Title: CACNB3 (Voltage-dependent L-type calcium channel subunit beta-3) in Homo sapiens [P54284]

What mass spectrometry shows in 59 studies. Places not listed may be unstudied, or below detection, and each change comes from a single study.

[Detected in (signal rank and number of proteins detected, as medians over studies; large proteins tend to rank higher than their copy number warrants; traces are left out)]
- soleus muscle — rank 1000 of 3600 (1 study)
- temporal lobe — rank 1100 of 3800 (1 study)
- iPSC-derived cortical neurons — rank 1700 of 4600 (1 study)
- skeletal muscle — rank 1200 of 2200 (3 studies, 620 to 2000)
- hippocampus — rank 2000 of 5300 (1 study)
- placenta barrier model — rank 2400 of 7000 (1 study)
- cerebellum — rank 1800 of 3900 (1 study)
- frontal cortex — rank 2000 of 5300 (2 studies, 1800 to 2300)
- temporal cortex — rank 2100 of 4800 (2 studies, 1300 to 2900)
- occipital cortex — rank 1900 of 3800 (1 study)
- iPSC-derived neurons — rank 2600 of 6900 (3 studies, 2000 to 2900)
- brain — rank 2200 of 4700 (3 studies, 1700 to 2500)
- white matter — rank 2800 of 6900 (1 study)
- cerebral cortex — rank 2800 of 6200 (2 studies, 2300 to 3300)
- entorhinal cortex — rank 2500 of 4800 (1 study)
- perirhinal cortex — rank 2600 of 4900 (1 study)
- dentate gyrus — rank 2800 of 4900 (1 study)
- iPSC-derived dopaminergic neurons — rank 3800 of 8800 (1 study)
- CA1 region of hippocampus — rank 3000 of 5300 (1 study)
- prefrontal cortex — rank 3800 of 8500 (1 study)
- COR-L24 cells — rank 3800 of 8500 (1 study)
- HEL cells — rank 3200 of 5500 (1 study)
- hippocampal graft (Homo sapiens with Mus musculus) — rank 4000 of 7600 (1 study)
- substantia nigra — rank 3300 of 5200 (1 study)
- iPSC-derived midbrain dopaminergic neurons — rank 3800 of 6800 (2 studies, 3700 to 4000)
- cortical organoids — rank 3700 of 6100 (1 study)
- MRC-5 cells — rank 3700 of 5900 (1 study)
- MRC-5 cells (Homo sapiens with Simian adenovirus Y25 with Severe acute respiratory syndrome coronavirus 2) — rank 3700 of 5900 (1 study)
- induced neurons — rank 4300 of 7600 (3 studies, 4200 to 4500)
- Mast97 cells — rank 4700 of 8700 (1 study)
- KCNR cells — rank 4800 of 8700 (1 study)
- MAST109 cells — rank 4900 of 8700 (1 study)
- HEK293T cells — rank 5100 of 8100 (1 study)
- U2OS cells — rank 5500 of 9300 (2 studies, 4700 to 6300)
- cerebral organoids — rank 5000 of 7800 (1 study)
- PC-3 cells — rank 4900 of 7500 (1 study)
- T-ALL cells — rank 5100 of 7500 (1 study)
- SH-SY5Y cells — rank 5700 of 9400 (3 studies, 5300 to 5900)
- Merkel cell carcinoma xenograft tumor (Homo sapiens with Mus musculus) — rank 6500 of 11000 (1 study)

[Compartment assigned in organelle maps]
- plasma membrane (UniProt gives cytoplasm) — iNeurons

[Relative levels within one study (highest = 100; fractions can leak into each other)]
- CCRF-HSB-2 cells 100, RPMI-8402 cells 89, MOLT-14 cells 76, COG-LL-317 cells 73, down to HPB-ALL cells 28
- COR-L24 cells 100, TT cells 7, KYSE-270 cells 3

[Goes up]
- cortical organoids (IDMA medium) vs undifferentiated iPSCs, in 10-week cortical organoids differentiated from human induced pluripotent stem cells vs human induced pluripotent stem cells (UCLiOO017-A-1 line): quantified only in IDMA organoid (n=3)
- cortical organoids (BrainPhys medium) vs undifferentiated iPSCs, in 10-week cortical organoids differentiated from human induced pluripotent stem cells vs human induced pluripotent stem cells (UCLiOO017-A-1 line): quantified only in BrainPhys organoid (n=3)
- 14 days of differentiation (PBS) vs undifferentiated, in human neural stem cells differentiated in culture for 14 days vs human neural stem cells in culture: 2.3× (n=3)
- Ngn2-induced neurons (18 days) vs hiPSCs, in human hiPSC-derived Ngn2-induced neurons vs human hiPSCs: quantified only in iN neurons (n=2)
- day 1 vs day 0 of neuronal differentiation, in H9 human embryonic stem cells differentiating into induced neurons by NGN2 induction: 1.5× (n=2)
- day 2 vs day 0 of neuronal differentiation, in H9 human embryonic stem cells differentiating into induced neurons by NGN2 induction: 1.9× (n=2)
- day 4 vs day 0 of neuronal differentiation, in H9 human embryonic stem cells differentiating into induced neurons by NGN2 induction: 1.3× (n=2)
- day 6 vs day 0 of neuronal differentiation, in H9 human embryonic stem cells differentiating into induced neurons by NGN2 induction: 2.7× (n=2); this study has 3 more such comparisons
- day 7 of neuronal induction vs undifferentiated iPSCs, in human iPSC-derived cells carrying doxycycline-inducible NGN2, cultured feeder-free: quantified only in Day 7 neurons (n=3)
- day 14 of neuronal induction vs undifferentiated iPSCs, in human iPSC-derived cells carrying doxycycline-inducible NGN2, cultured feeder-free: quantified only in Day 14 neurons (n=3)
- day 4 of differentiation vs day 0 iPSCs, in human Ff-I01 iPSCs differentiated into hepatocyte-like cells in 2D culture: 2.9× (n=2)
- day 7 of differentiation vs day 0 iPSCs, in human Ff-I01 iPSCs differentiated into hepatocyte-like cells in 2D culture: 3.9× (n=3)
- day 9 of differentiation vs day 0 iPSCs, in human Ff-I01 iPSCs differentiated into hepatocyte-like cells in 2D culture: 3.1× (n=3)
- day 17 of differentiation vs day 0 iPSCs, in human Ff-I01 iPSCs differentiated into hepatocyte-like cells in 2D culture: 2.7× (n=2)
- day 21 of differentiation vs day 0 iPSCs, in human Ff-I01 iPSCs differentiated into hepatocyte-like cells in 2D culture: 1.9× (n=3)
- erdafitinib-resistant vs parental, in human JMSU1 bladder cancer cells: 1.6× (n=3)
- 10 nM R1881 vs ethanol vehicle, in human LNCaP cells grown in charcoal-stripped serum medium: 1.7× (n=3)
- day 15 of differentiation vs day 0, wild type, in human LUHMES cells differentiated towards neurons in culture: quantified only in WT day 15 (n=3)
- large cell neuroendocrine carcinoma vs adenocarcinoma, in early-stage non-small cell lung cancer tumours: 1.4× (n=10)
- day 3 vs day 0 of neuronal induction, 2D culture, in human ReNcell neural stem cells differentiated into neurons: 1.7× (n=2)
- day 8 vs day 0 of neuronal induction, 2D culture, in human ReNcell neural stem cells differentiated into neurons: 1.6× (n=2)
- day 18 vs day 0 of neuronal induction, 2D culture, in human ReNcell neural stem cells differentiated into neurons: 1.5× (n=2)
- CTCF degradation by IAA (12 h) vs untreated, in human SEM B-cell acute lymphoblastic leukemia cells carrying an auxin-inducible degron on CTCF: 1.3× (n=3)
- CTCF degradation by IAA (24 h) vs untreated, in human SEM B-cell acute lymphoblastic leukemia cells carrying an auxin-inducible degron on CTCF: 1.7× (n=3)
- CTCF degradation by IAA (48 h) vs untreated, in human SEM B-cell acute lymphoblastic leukemia cells carrying an auxin-inducible degron on CTCF: 1.7× (n=3)
- differentiated vs undifferentiated, wild type, in human SH-SY5Y neuroblastoma cells: 2.3× (n=3)
- temozolomide for 3 days vs untreated, in human U251 glioblastoma cells under continuous temozolomide treatment: 1.8× (n=5)

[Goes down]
- STARD7 shRNA knockdown vs control shRNA, in human MCF7 breast cancer cells: 2.6× (n=3)
- day 59 duct-like organoids vs day 13 pancreatic progenitors, in pancreatic cells differentiated in vitro from human embryonic stem cell line HUES8: 2.6× (n=3)
- differentiation for 10 days vs undifferentiated, wild type, in human SH-SY5Y neuroblastoma cells: 1.7× (n=3)
- long-term endurance training vs untrained, in men, in vastus lateralis skeletal muscle of adult men: 1.3× (n=9)
- Nutlin-3a (24 h) vs DMSO, in RFX7 knock-out cells, in human U2OS osteosarcoma cells: 1.5× (n=10)

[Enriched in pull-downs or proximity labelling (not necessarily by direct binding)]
- TRIM24 pull-down vs IgG, in RIME pull-downs from human MCF-7 cells: quantified only in MCF-7 TRIM24 (n=4)

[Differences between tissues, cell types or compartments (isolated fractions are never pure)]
- membrane/organelle fraction vs cytosol, resting cells, in Homo sapiens CD4+ T cells: 1.6× lower (n=3)